Title: Homo sapiens Zinc finger matrin-type protein 2 (ZMAT2) (entries 1 to 198 of 397)

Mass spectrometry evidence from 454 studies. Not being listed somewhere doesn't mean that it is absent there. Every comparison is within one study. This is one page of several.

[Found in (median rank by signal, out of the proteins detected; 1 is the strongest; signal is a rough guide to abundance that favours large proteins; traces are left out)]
- DAOY cells — rank 890 of 7000 (1 study)
- VL-17A cells — rank 880 of 6100 (1 study)
- myotubes — rank 900 of 4800 (1 study)
- T-ALL cells — rank 1200 of 7500 (1 study)
- embryoid bodies — rank 1200 of 7200 (1 study)
- SNU-C5 cells (Homo sapiens with Escherichia coli) — rank 1400 of 9100 (1 study)
- Merkel cell carcinoma xenograft tumor (Homo sapiens with Mus musculus) — rank 1500 of 11000 (1 study)
- SNU-C5 cells — rank 1400 of 8000 (1 study)
- MUTZ-3 cells — rank 1000 of 4200 (1 study)
- pericytes (Homo sapiens with Severe acute respiratory syndrome coronavirus 2) — rank 1300 of 6500 (1 study)
- SEM cells — rank 1500 of 8100 (1 study)
- pericytes (Homo sapiens with Human immunodeficiency virus 1 with Severe acute respiratory syndrome coronavirus 2) — rank 1400 of 6500 (1 study)
- Flp-In T-REx 293 cells — rank 1700 of 8300 (1 study)
- Ishikawa cells — rank 1700 of 6800 (1 study)
- T47D cells — rank 1600 of 5600 (5 studies, 1400 to 3900)
- AMO-1 cells — rank 1300 of 3900 (2 studies, 880 to 1800)
- BT-549 cells — rank 1800 of 7000 (3 studies, 1700 to 1900)
- pericytes — rank 1800 of 6500 (1 study)
- KCNR cells — rank 2100 of 8700 (1 study)
- 2-cell embryo — rank 1800 of 6100 (1 study)
- CD34+ hematopoietic stem/progenitor cells — rank 2000 of 7000 (1 study)
- SW480 cells — rank 2200 of 7900 (5 studies, 1900 to 4100)
- MD55A3 cells — rank 2100 of 7700 (1 study)
- NALM-6 cells — rank 2200 of 8100 (1 study)
- Huh7 cells (Homo sapiens with SARS coronavirus) — rank 2000 of 6500 (1 study)
- 293T cells (Homo sapiens with Severe acute respiratory syndrome coronavirus 2) — rank 2200 of 7600 (1 study)
- HLE-B3 cells — rank 1700 of 4600 (1 study)
- CHME3 cells — rank 1600 of 3800 (1 study)
- BLM cells — rank 2300 of 7700 (1 study)
- 293T cells — rank 2300 of 7600 (1 study)
- MEL202 R625G-DEG cells — rank 2300 of 7900 (1 study)
- EBC-1 cells — rank 1900 of 5000 (2 studies, 1700 to 2000)
- BT-20 cells — rank 2400 of 8100 (1 study)
- MAST109 cells — rank 2500 of 8700 (1 study)
- SK-MEL-147 cells — rank 2400 of 8000 (1 study)
- NCI-H1975 cells — rank 2400 of 7900 (1 study)
- Mast97 cells — rank 2500 of 8700 (1 study)
- pancreatic cancer cells — rank 2300 of 7000 (2 studies, 1900 to 2600)
- iPSC-derived cardioids — rank 1800 of 4600 (1 study)
- proximal tubular epithelial cells — rank 2200 of 6400 (1 study)
- germinal vesicle oocytes — rank 2100 of 6000 (1 study)
- stem cell-derived cerebral organoids — rank 2100 of 5600 (1 study)
- THP-1 cells — rank 2200 of 6100 (7 studies, 1700 to 3400)
- KM12 cells — rank 1800 of 4300 (1 study)
- embryonic stem cells — rank 2500 of 8100 (4 studies, 1100 to 4500)
- HSMM-C3 cells — rank 1800 of 4100 (1 study)
- MCF-7 cells — rank 2300 of 6600 (16 studies, middle half 1700 to 3200)
- iPSC-derived neural cells — rank 2600 of 8300 (1 study)
- colon organoids — rank 2500 of 7500 (1 study)
- BT-474 cells — rank 2500 of 7300 (2 studies, 1600 to 3500)
- Kasumi-1 cells — rank 1900 of 4200 (3 studies, 660 to 3100)
- T-REx-293 cells — rank 2800 of 8900 (1 study)
- 22Rv1 cells — rank 2200 of 5400 (4 studies, 1900 to 3400)
- mesenchymal stem cells — rank 2500 of 6900 (2 studies, 1500 to 3500)
- SUM159PT cells — rank 2400 of 6400 (2 studies, 1800 to 3000)
- neural progenitor cells — rank 2600 of 7500 (2 studies, 2400 to 2800)
- Flp-In 293 cells — rank 2700 of 7700 (1 study)
- AML cells — rank 2400 of 6300 (2 studies, 1600 to 3200)
- SK-MEL-2 cells — rank 2700 of 8000 (1 study)
- RD cells (Homo sapiens with Enterovirus A71) — rank 1600 of 2600 (1 study)
- pluripotent stem cells — rank 2300 of 5600 (1 study)
- hESC-derived organoids — rank 2600 of 7200 (1 study)
- fibroblasts (Homo sapiens with Human betaherpesvirus 5) — rank 2600 of 6900 (1 study)
- Caco-2 cells — rank 2700 of 7400 (1 study)
- astrocytes (Homo sapiens with Human immunodeficiency virus 1 with Severe acute respiratory syndrome coronavirus 2) — rank 2300 of 5600 (1 study)
- GSC456 glioblastoma stem cells — rank 2600 of 7000 (1 study)
- A-498 cells — rank 2700 of 7400 (1 study)
- PC-3 cells — rank 2700 of 7000 (4 studies, 2000 to 6200)
- NLF cells — rank 1900 of 3600 (1 study)
- RKO cells — rank 2700 of 7100 (4 studies, 1500 to 4500)
- Jurkat cells — rank 2600 of 6700 (12 studies, middle half 2100 to 3300)
- A549-ACE2 cells — rank 2400 of 5700 (3 studies, 1800 to 3400)
- PLB-985 cells — rank 2500 of 5900 (1 study)
- T2 cells — rank 2200 of 4700 (1 study)
- iPSC-derived neuronal cells — rank 2800 of 7600 (1 study)
- Huh7 cells (Homo sapiens with Severe acute respiratory syndrome coronavirus 2) — rank 2800 of 7600 (1 study)
- mammary epithelial and breast cancer cell lines — rank 2100 of 4300 (1 study)
- BeWo b30 cells — rank 2100 of 4000 (1 study)
- VCaP cells — rank 2800 of 7100 (1 study)
- Hs 578T cells — rank 2500 of 5600 (2 studies, 2200 to 2700)
- skin-derived mast cells — rank 2100 of 4100 (1 study)
- stem cell-derived islets — rank 2300 of 4700 (1 study)
- U1 cells (Homo sapiens with Human immunodeficiency virus 1) — rank 2600 of 6400 (1 study)
- Huh7 cells (Homo sapiens with MERS coronavirus) — rank 2700 of 6900 (1 study)
- OECM-1 cells — rank 2700 of 6700 (1 study)
- OVCAR-8 cells — rank 2700 of 6600 (1 study)
- 1BR3-hTERT cells — rank 2900 of 7400 (1 study)
- TIG-3 cells — rank 2700 of 6700 (1 study)
- U937 cells — rank 2500 of 5800 (5 studies, 1200 to 3400)
- KM12SM cells — rank 2700 of 6700 (1 study)
- metastatic pancreatic ductal adenocarcinoma tumor — rank 2800 of 7000 (1 study)
- ARPE-19 cells — rank 3100 of 8300 (1 study)
- MOLT-4 cells — rank 2500 of 5600 (2 studies, 2400 to 2600)
- SH-SY5Y cells — rank 2900 of 7500 (13 studies, middle half 2500 to 3700)
- cancer cell lines — rank 2800 of 6900 (2 studies, 2400 to 3200)
- N/TERT-1 keratinocytes — rank 2800 of 6900 (1 study)
- lung — rank 3200 of 8800 (3 studies, 3200 to 5700)
- mobilized peripheral blood CD34+ cells — rank 3100 of 8300 (1 study)
- HEK293 cells — rank 2900 of 7100 (30 studies, middle half 2500 to 3700)
- RC-K8 cells — rank 3000 of 7800 (1 study)
- K562 cells — rank 2900 of 7100 (13 studies, middle half 2000 to 3700)
- MV4-11 cells — rank 2700 of 6300 (6 studies, 800 to 4600)
- SIG-M5 cells — rank 2600 of 5800 (1 study)
- neural stem cells — rank 3200 of 8400 (2 studies, 2500 to 3800)
- tumor — rank 2700 of 6200 (1 study)
- A549-ACE2 cells (Homo sapiens with Severe acute respiratory syndrome coronavirus 2) — rank 2600 of 5700 (3 studies, 2400 to 3400)
- Ramos cells — rank 2800 of 6700 (2 studies, 1400 to 4300)
- breast — rank 2700 of 5900 (1 study)
- OPM-2 cells — rank 3200 of 8100 (1 study)
- QH cells — rank 2100 of 3500 (1 study)
- astrocytes (Homo sapiens with Severe acute respiratory syndrome coronavirus 2) — rank 2600 of 5600 (1 study)
- foreskin fibroblasts — rank 3000 of 7200 (1 study)
- PANC-1 cells — rank 3100 of 7800 (3 studies, 2900 to 4500)
- ovarian clear cell carcinoma cells — rank 2800 of 6100 (1 study)
- transplanted colon organoids — rank 2900 of 6700 (1 study)
- SF188 cells — rank 1900 of 2800 (1 study)
- memory T cells — rank 2700 of 5500 (1 study)
- PEO1 cells — rank 2800 of 6300 (1 study)
- MDA-MB-231 cells — rank 2900 of 6500 (10 studies, middle half 2300 to 3700)
- JeKo-1 cells — rank 2700 of 5500 (1 study)
- SNU-423 cells — rank 2900 of 6600 (1 study)
- HCC1937 cells — rank 2300 of 4100 (1 study)
- leukemic stem/progenitor cells — rank 3200 of 7800 (1 study)
- hematopoietic stem cells — rank 2200 of 3500 (1 study)
- naive T cells — rank 2700 of 5400 (1 study)
- HAP1 cells — rank 3100 of 7100 (9 studies, middle half 2600 to 3200)
- HK-2 cells — rank 2500 of 4600 (2 studies, 2400 to 2600)
- EOL-1 cells — rank 2800 of 5900 (1 study)
- HEK293T cells — rank 2900 of 5800 (27 studies, middle half 2300 to 3800)
- pheochromocytoma cells — rank 2300 of 3600 (1 study)
- LP-1 cells — rank 3400 of 8100 (1 study)
- MCF10A cells — rank 3400 of 8300 (2 studies, 2900 to 3900)
- RH36 cells — rank 2500 of 4300 (1 study)
- A431 cells — rank 3400 of 8000 (2 studies, 2500 to 4300)
- 143B cells — rank 2600 of 4500 (1 study)
- HT-1080 cells — rank 3600 of 8900 (1 study)
- AC16 cells — rank 3100 of 6500 (2 studies, 2300 to 3800)
- gastric cancer cell lines — rank 3300 of 7500 (1 study)
- KBM-7 cells — rank 3300 of 7500 (1 study)
- pancreatic cancer cell lines — rank 2300 of 3500 (1 study)
- SK-OV-3 cells — rank 2400 of 3900 (1 study)
- kidney tubular epithelial cells — rank 3700 of 9200 (1 study)
- midbrain organoids — rank 3100 of 6300 (1 study)
- CD4+ T cells — rank 3400 of 7700 (2 studies, 3200 to 3700)
- SW620 cells — rank 3200 of 6800 (3 studies, 2400 to 3200)
- astrocytes — rank 2900 of 5600 (1 study)
- MM.1S cells — rank 3000 of 5900 (7 studies, 1900 to 3600)
- LS180 cells — rank 4100 of 11000 (1 study)
- colorectal tumor — rank 3900 of 10000 (1 study)
- fibroblasts — rank 3400 of 7300 (3 studies, 2900 to 4400)
- PL-21 cells — rank 3000 of 5700 (1 study)
- MIA PaCa-2 cells — rank 3200 of 6500 (4 studies, 2000 to 4500)
- Calu-3 cells (Homo sapiens with Severe acute respiratory syndrome coronavirus 2) — rank 3400 of 7400 (3 studies, 3300 to 4500)
- HFFF-TERT fibroblasts (Homo sapiens with human cytomegalovirus) — rank 3400 of 7300 (1 study)
- A549 cells — rank 3300 of 7200 (12 studies, middle half 2800 to 4100)
- OE33 cells — rank 2400 of 3700 (1 study)
- intermediate monocytes — rank 2500 of 4100 (1 study)
- neuroblastoma cells — rank 2500 of 3800 (1 study)
- mammary xenograft tumor (Homo sapiens with Mus musculus) — rank 3600 of 8100 (1 study)
- MCF7 and T47D cells — rank 3500 of 7400 (1 study)
- Caco-2 cells (Homo sapiens with Severe acute respiratory syndrome coronavirus 2) — rank 3200 of 6300 (2 studies, 2700 to 3600)
- HFFF-TERT fibroblasts (Homo sapiens with Human betaherpesvirus 5) — rank 3500 of 7800 (1 study)
- DLD-1 cells — rank 3800 of 8900 (3 studies, 1800 to 6000)
- OCI-AML3 cells — rank 2700 of 4300 (3 studies, 2200 to 3400)
- MEG-01 cells — rank 3500 of 7300 (2 studies, 2600 to 4400)
- AGS cells — rank 2900 of 5200 (2 studies, 2800 to 3100)
- THP-1 macrophages — rank 3000 of 5500 (5 studies, 2200 to 4300)
- KM12C cells — rank 3400 of 6800 (1 study)
- RS4;11 cells — rank 3100 of 5800 (1 study)
- SiHa cells (Homo sapiens with Human papillomavirus type 16) — rank 2600 of 3900 (1 study)
- CD4+CCR6+ T cells — rank 2900 of 5000 (1 study)
- A549 cells (Homo sapiens with Influenza A virus) — rank 3800 of 8600 (3 studies, 3600 to 4500)
- MRC-5 cells (Homo sapiens with Simian adenovirus Y25 with Severe acute respiratory syndrome coronavirus 2) — rank 3200 of 5900 (1 study)
- A2780 cells — rank 3600 of 7300 (1 study)
- JJN-3 cells — rank 3800 of 8400 (1 study)
- OCI-AML2 cells — rank 3100 of 5200 (2 studies, 2900 to 3200)
- OCI-Ly1 cells — rank 3800 of 7900 (1 study)
- U2OS cells — rank 3700 of 7800 (4 studies, 3200 to 5700)
- Hep3B2.1-7 cells — rank 3400 of 6600 (1 study)
- MRC-5 cells — rank 3300 of 5900 (1 study)
- HepG2 cells — rank 3800 of 7900 (10 studies, middle half 2800 to 5400)
- esophagus — rank 3300 of 5900 (2 studies, 2900 to 3700)
- induced pluripotent stem cells — rank 3700 of 7800 (8 studies, middle half 2900 to 4300)
- PSN1 cells — rank 4000 of 8900 (1 study)
- OCI-AML5 cells — rank 3300 of 5900 (1 study)
- Ewing sarcoma cells — rank 3600 of 7300 (1 study)
- OV81.2 cells — rank 3600 of 7200 (1 study)
- HMy2.C1R cells — rank 3800 of 7700 (1 study)
- HCT116 cells — rank 3400 of 6500 (14 studies, middle half 2300 to 3800)
- ME-1 cells — rank 3300 of 5800 (1 study)
- A673 cells — rank 3400 of 6300 (1 study)
- peripheral blood mononuclear cells — rank 3400 of 6300 (3 studies, 2700 to 3700)
- HEL92.1.7 cells — rank 3300 of 5800 (1 study)
- OV231 cells — rank 3600 of 7200 (1 study)
- aortic smooth muscle cells — rank 3100 of 5300 (1 study)
- trophectoderm-like cells — rank 4000 of 8600 (1 study)
- HL-60 cells — rank 3300 of 5700 (3 studies, 1400 to 3600)
- HaCaT cells (Homo sapiens with Human alphaherpesvirus 1) — rank 3300 of 5800 (1 study)